## Gallus gallus DNAJC5 (J domain-containing protein)

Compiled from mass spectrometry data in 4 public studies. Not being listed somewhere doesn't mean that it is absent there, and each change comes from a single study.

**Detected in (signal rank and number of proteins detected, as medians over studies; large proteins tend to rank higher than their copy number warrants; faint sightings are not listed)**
* DT40 cells: no. 1800 of 6100 (1 study)
* brain: no. 3000 of 6300 (1 study)
* bursa of Fabricius (Gallus gallus with Reticuloendotheliosis virus): no. 3700 of 5600 (1 study)

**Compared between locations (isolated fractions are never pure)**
* Gallus gallus embryo cells; migrasomes (collagen) vs cell body: 1.7-fold higher (n=3)